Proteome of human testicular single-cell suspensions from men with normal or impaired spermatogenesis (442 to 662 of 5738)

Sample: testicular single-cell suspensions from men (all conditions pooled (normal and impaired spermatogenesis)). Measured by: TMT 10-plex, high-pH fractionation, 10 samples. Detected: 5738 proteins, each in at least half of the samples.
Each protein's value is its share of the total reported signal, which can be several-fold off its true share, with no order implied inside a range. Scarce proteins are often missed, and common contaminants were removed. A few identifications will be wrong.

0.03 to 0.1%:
ABCE1 (ATP-binding cassette sub-family E member 1) [P61221]; ADD1 (Alpha-adducin) [P35611]; AFDN (Afadin) [P55196]; AK2 (Adenylate kinase 2, mitochondrial) [P54819]; AK3 (GTP:AMP phosphotransferase AK3, mitochondrial) [Q9UIJ7]; AKAP3 (A-kinase anchor protein 3) [O75969]; ALDH1A3 (Retinaldehyde dehydrogenase 3) [P47895]; ANXA1 (Annexin A1) [P04083]; ANXA7 (Annexin A7) [P20073]; AOC3 (Amine oxidase [copper-containing] 3) [Q16853]; AOX1 (Aldehyde oxidase) [Q06278]; APCS (Serum amyloid P-component) [P02743]; API5 (Apoptosis inhibitor 5) [Q9BZZ5]; ARCN1 (Coatomer subunit delta) [P48444]; ATAD3A (ATPase family AAA domain-containing protein 3A) [Q9NVI7]; ATL3 (Atlastin-3) [Q6DD88]; ATP2B4 (Plasma membrane calcium-transporting ATPase 4) [P23634]; ATP6V1A (V-type proton ATPase catalytic subunit A) [P38606]; ATP6V1C1 (V-type proton ATPase subunit C 1) [P21283]; ATXN10 (Ataxin-10) [Q9UBB4]; BCLAF1 (Bcl-2-associated transcription factor 1) [Q9NYF8].
CAD (Multifunctional protein CAD) [P27708]; CALU (Calumenin) [O43852]; CARS1 (Cysteine--tRNA ligase, cytoplasmic) [P49589]; CAT (Catalase) [P04040]; CBR1 (Carbonyl reductase [NADPH] 1) [P16152]; CCT6B (T-complex protein 1 subunit zeta-2) [Q92526]; CFL2 (Cofilin-2) [Q9Y281]; CIRBP (Cold-inducible RNA-binding protein) [Q14011]; CKB (Creatine kinase B-type) [P12277]; COG1 (Conserved oligomeric Golgi complex subunit 1) [Q8WTW3]; COL1A1 (Collagen alpha-1(I) chain) [P02452]; COPS4 (COP9 signalosome complex subunit 4) [Q9BT78]; COPS5 (COP9 signalosome complex subunit 5) [Q92905]; CPA3 (Mast cell carboxypeptidase A) [P15088]; CTNNA1 (Catenin alpha-1) [P35221]; CYP17A1 (Steroid 17-alpha-hydroxylase/17,20 lyase) [P05093]; DCTN2 (Dynactin subunit 2) [Q13561]; DDX23 (Probable ATP-dependent RNA helicase DDX23) [Q9BUQ8]; DDX24 (ATP-dependent RNA helicase DDX24) [Q9GZR7]; DDX39B (Spliceosome RNA helicase DDX39B) [Q13838]; DDX46 (Probable ATP-dependent RNA helicase DDX46) [Q7L014].
DDX6 (Probable ATP-dependent RNA helicase DDX6) [P26196]; DHX30 (ATP-dependent RNA helicase DHX30) [Q7L2E3]; DNAJA1 (DnaJ homolog subfamily A member 1) [P31689]; DNAJB1 (DnaJ homolog subfamily B member 1) [P25685]; DNAJC7 (DnaJ homolog subfamily C member 7) [Q99615]; DPP3 (Dipeptidyl peptidase 3) [Q9NY33]; DYNC1I2 (Cytoplasmic dynein 1 intermediate chain 2) [Q13409]; ECH1 (Delta(3,5)-Delta(2,4)-dienoyl-CoA isomerase, mitochondrial) [Q13011]; EDC4 (Enhancer of mRNA-decapping protein 4) [Q6P2E9]; EHD1 (EH domain-containing protein 1) [Q9H4M9]; EIF2S1 (Eukaryotic translation initiation factor 2 subunit 1) [P05198]; EIF3B (Eukaryotic translation initiation factor 3 subunit B) [P55884]; EIF3C/EIF3CL (Eukaryotic translation initiation factor 3 subunit C) [Q99613]; EIF4G3 (Eukaryotic translation initiation factor 4 gamma 3) [O43432]; EPHX1 (Epoxide hydrolase 1) [P07099]; ETFA (Electron transfer flavoprotein subunit alpha, mitochondrial) [P13804]; FARSB (Phenylalanine--tRNA ligase beta subunit) [Q9NSD9]; FLII (Protein flightless-1 homolog) [Q13045]; FUBP1 (Far upstream element-binding protein 1) [Q96AE4]; FXR1 (RNA-binding protein FXR1) [P51114]; GART (Trifunctional purine biosynthetic protein adenosine-3) [P22102].
GBF1 (Golgi-specific brefeldin A-resistance guanine nucleotide exchange factor 1) [Q92538]; GLUD2 (Glutamate dehydrogenase 2, mitochondrial) [P49448]; GMPS (GMP synthase [glutamine-hydrolyzing]) [P49915]; GOLGA3 (Golgin subfamily A member 3) [Q08378]; GOT1 (Aspartate aminotransferase, cytoplasmic) [P17174]; GPX4 (Phospholipid hydroperoxide glutathione peroxidase GPX4) [P36969]; H1-0 (Histone H1.0) [P07305]; HARS1 (Histidine--tRNA ligase, cytoplasmic) [P12081]; HBA1 (Hemoglobin subunit alpha) [P69905]; HCFC1 (Host cell factor 1) [P51610]; HDGF (Hepatoma-derived growth factor) [P51858]; HERC5 (E3 ISG15--protein ligase HERC5) [Q9UII4]; HK1 (Hexokinase-1) [P19367]; HMGB1/HMGB1P1 (High mobility group protein B1) [P09429]; HMGB2 (High mobility group protein B2) [P26583]; HNRNPH1 (Heterogeneous nuclear ribonucleoprotein H) [P31943]; HNRNPUL1 (Heterogeneous nuclear ribonucleoprotein U-like protein 1) [Q9BUJ2]; HSPA14 (Heat shock 70 kDa protein 14) [Q0VDF9]; HSPB1 (Heat shock protein beta-1) [P04792]; IARS1 (Isoleucine--tRNA ligase, cytoplasmic) [P41252]; IARS2 (Isoleucine--tRNA ligase, mitochondrial) [Q9NSE4].
IFT140 (Intraflagellar transport protein 140 homolog) [Q96RY7]; IFT81 (Intraflagellar transport protein 81 homolog) [Q8WYA0]; ILF2 (Interleukin enhancer-binding factor 2) [Q12905]; ISYNA1 (Inositol-3-phosphate synthase 1) [Q9NPH2]; ITGB1 (Integrin beta-1) [P05556]; KHDRBS1 (KH domain-containing, RNA-binding, signal transduction-associated protein 1) [Q07666]; KNL1 (Outer kinetochore KNL1 complex subunit KNL1) [Q8NG31]; LACTB2 (Endoribonuclease LACTB2) [Q53H82]; LARP1 (La-related protein 1) [Q6PKG0]; LETM1 (Mitochondrial proton/calcium exchanger protein) [O95202]; LGALS1 (Galectin-1) [P09382]; LMOD1 (Leiomodin-1) [P29536]; LONP1 (Lon protease homolog, mitochondrial) [P36776]; LRP1 (Prolow-density lipoprotein receptor-related protein 1) [Q07954]; LRRC47 (Leucine-rich repeat-containing protein 47) [Q8N1G4]; MCM3 (DNA replication licensing factor MCM3) [P25205]; MCM6 (DNA replication licensing factor MCM6) [Q14566]; ME2 (NAD-dependent malic enzyme, mitochondrial) [P23368]; MSH6 (DNA mismatch repair protein Msh6) [P52701]; MTA2 (Metastasis-associated protein MTA2) [O94776]; MTDH (Protein LYRIC) [Q86UE4].
MTREX (Exosome RNA helicase MTR4) [P42285]; MYEF2 (Myelin expression factor 2) [Q9P2K5]; MYL6B (Myosin light chain 6B) [P14649]; MYOF (Myoferlin) [Q9NZM1]; NAA15 (N-alpha-acetyltransferase 15, NatA auxiliary subunit) [Q9BXJ9]; NAMPT (Nicotinamide phosphoribosyltransferase) [P43490]; NBAS (NBAS subunit of NRZ tethering complex) [A2RRP1]; NME1 (Nucleoside diphosphate kinase A) [P15531]; NNT (NAD(P) transhydrogenase, mitochondrial) [Q13423]; NOMO1/NOMO2/NOMO3 (BOS complex subunit NOMO1) [Q15155]; NPLOC4 (Nuclear protein localization protein 4 homolog) [Q8TAT6]; NSFL1C (NSFL1 cofactor p47) [Q9UNZ2]; NUCB2 (Nucleobindin-2) [P80303]; NUP107 (Nuclear pore complex protein Nup107) [P57740]; NUP133 (Nuclear pore complex protein Nup133) [Q8WUM0]; NUP54 (Nucleoporin p54) [Q7Z3B4]; OPA1 (Dynamin-like GTPase OPA1, mitochondrial) [O60313]; OXCT1 (Succinyl-CoA:3-ketoacid coenzyme A transferase 1, mitochondrial) [P55809]; PA2G4 (Proliferation-associated protein 2G4) [Q9UQ80]; PAFAH1B1 (Platelet-activating factor acetylhydrolase IB subunit beta) [P43034]; PAICS (Bifunctional phosphoribosylaminoimidazole carboxylase/phosphoribosylaminoimidazole succinocarboxamide synthetase) [P22234].
PALLD (Palladin) [Q8WX93]; PCBP2 (Poly(rC)-binding protein 2) [Q15366]; PCYOX1 (Prenylcysteine oxidase 1) [Q9UHG3]; PDHB (Pyruvate dehydrogenase E1 component subunit beta, mitochondrial) [P11177]; PEBP1 (Phosphatidylethanolamine-binding protein 1) [P30086]; PFKL (ATP-dependent 6-phosphofructokinase, liver type) [P17858]; PFKP (ATP-dependent 6-phosphofructokinase, platelet type) [Q01813]; PGK2 (Phosphoglycerate kinase 2) [P07205]; PGM3 (Phosphoacetylglucosamine mutase) [O95394]; PHB1 (Prohibitin 1) [P35232]; PNN (Pinin) [Q9H307]; PNPT1 (Polyribonucleotide nucleotidyltransferase 1, mitochondrial) [Q8TCS8]; PPIB (Peptidyl-prolyl cis-trans isomerase B) [P23284]; PPID (Peptidyl-prolyl cis-trans isomerase D) [Q08752]; PPP1R12A (Protein phosphatase 1 regulatory subunit 12A) [O14974]; PPP2R1B (Serine/threonine-protein phosphatase 2A 65 kDa regulatory subunit A beta isoform) [P30154]; PRDX3 (Thioredoxin-dependent peroxide reductase, mitochondrial) [P30048]; PRDX4 (Peroxiredoxin-4) [Q13162]; PRDX6 (Peroxiredoxin-6) [P30041]; PRKACA (cAMP-dependent protein kinase catalytic subunit alpha) [P17612]; PRKAR1A (cAMP-dependent protein kinase type I-alpha regulatory subunit) [P10644].
PRPS2 (Ribose-phosphate pyrophosphokinase 2) [P11908]; PSMA1 (Proteasome subunit alpha type-1) [P25786]; PSMA3 (Proteasome subunit alpha type-3) [P25788]; PSMA5 (Proteasome subunit alpha type-5) [P28066]; PSMB7 (Proteasome subunit beta type-7) [Q99436]; PSMC2 (26S proteasome regulatory subunit 7) [P35998]; PSMD11 (26S proteasome non-ATPase regulatory subunit 11) [O00231]; PSMD12 (26S proteasome non-ATPase regulatory subunit 12) [O00232]; PSMD13 (26S proteasome non-ATPase regulatory subunit 13) [Q9UNM6]; PSMD3 (26S proteasome non-ATPase regulatory subunit 3) [O43242]; PSME4 (Proteasome activator complex subunit 4) [Q14997]; PUF60 (Poly(U)-binding-splicing factor PUF60) [Q9UHX1]; RAB11B (Ras-related protein Rab-11B) [Q15907]; RAB2A (Ras-related protein Rab-2A) [P61019]; RAB3GAP2 (Rab3 GTPase-activating protein non-catalytic subunit) [Q9H2M9]; RALY (RNA-binding protein Raly) [Q9UKM9]; RBM14 (RNA-binding protein 14) [Q96PK6]; RCN2 (Reticulocalbin-2) [Q14257]; RNF17 (RING finger protein 17) [Q9BXT8]; RPA1 (Replication protein A 70 kDa DNA-binding subunit) [P27694]; RPL5 (Large ribosomal subunit protein uL18) [P46777].
RPS3 (Small ribosomal subunit protein uS3) [P23396]; RPS3A (Small ribosomal subunit protein eS1) [P61247]; RTRAF (RNA transcription, translation and transport factor protein) [Q9Y224]; SAMHD1 (Deoxynucleoside triphosphate triphosphohydrolase SAMHD1) [Q9Y3Z3]; SARS1 (Serine--tRNA ligase, cytoplasmic) [P49591]; SART3 (Spliceosome associated factor 3, U4/U6 recycling protein) [Q15020]; SCCPDH (Saccharopine dehydrogenase-like oxidoreductase) [Q8NBX0]; SDHA (Succinate dehydrogenase [ubiquinone] flavoprotein subunit, mitochondrial) [P31040]; SEC16A (Protein transport protein Sec16A) [O15027]; SEPTIN2 (Septin-2) [Q15019]; SERBP1 (SERPINE1 mRNA-binding protein 1) [Q8NC51]; SERPINB1 (Leukocyte elastase inhibitor) [P30740]; SET/SETSIP (Protein SET) [Q01105]; SH3GLB1 (Endophilin-B1) [Q9Y371]; SHTN1 (Shootin-1) [A0MZ66]; SLC25A3 (Solute carrier family 25 member 3) [Q00325]; SLC25A31 (ADP/ATP translocase 4) [Q9H0C2]; SLC25A5 (ADP/ATP translocase 2) [P05141]; SMARCA2 (SWI/SNF-related matrix-associated actin-dependent regulator of chromatin subfamily A member 2) [P51531]; SMARCC2 (SWI/SNF complex subunit SMARCC2) [Q8TAQ2]; SRSF1 (Serine/arginine-rich splicing factor 1) [Q07955].
STT3B (Dolichyl-diphosphooligosaccharide--protein glycosyltransferase subunit STT3B) [Q8TCJ2]; SUCLA2 (Succinate--CoA ligase [ADP-forming] subunit beta, mitochondrial) [Q9P2R7]; SYCP1 (Synaptonemal complex protein 1) [Q15431]; SYMPK (Symplekin) [Q92797]; SYNE1 (Nesprin-1) [Q8NF91]; SYNPO2 (Synaptopodin-2) [Q9UMS6]; TARS1 (Threonine--tRNA ligase 1, cytoplasmic) [P26639]; TDRD1 (Tudor domain-containing protein 1) [Q9BXT4]; TDRD7 (Tudor domain-containing protein 7) [Q8NHU6]; TFAM (Transcription factor A, mitochondrial) [Q00059]; THOP1 (Thimet oligopeptidase) [P52888]; TKFC (Triokinase/FMN cyclase) [Q3LXA3]; TMSB4X/TMSB4Y (Thymosin beta-4) [P62328]; TOP1 (DNA topoisomerase 1) [P11387]; TSN (Translin) [Q15631]; TSNAX (Translin-associated protein X) [Q99598]; TXNRD1 (Thioredoxin reductase 1, cytoplasmic) [Q16881]; UACA (Uveal autoantigen with coiled-coil domains and ankyrin repeats) [Q9BZF9]; UCHL1 (Ubiquitin carboxyl-terminal hydrolase isozyme L1) [P09936]; UPF2 (Regulator of nonsense transcripts 2) [Q9HAU5]; USP8 (Ubiquitin carboxyl-terminal hydrolase 8) [P40818].
VAPA (Vesicle-associated membrane protein-associated protein A) [Q9P0L0]; VAT1 (Synaptic vesicle membrane protein VAT-1 homolog) [Q99536]; VDAC3 (Non-selective voltage-gated ion channel VDAC3) [Q9Y277]; VPS13C (Intermembrane lipid transfer protein VPS13C) [Q709C8]; WARS1 (Tryptophan--tRNA ligase, cytoplasmic) [P23381]; WDR19 (WD repeat-containing protein 19) [Q8NEZ3]; WDR44 (WD repeat-containing protein 44) [Q5JSH3]; WFS1 (Wolframin) [O76024]; YBX2 (Y-box-binding protein 2) [Q9Y2T7]; YWHAB (14-3-3 protein beta/alpha) [P31946]; YWHAG (14-3-3 protein gamma) [P61981].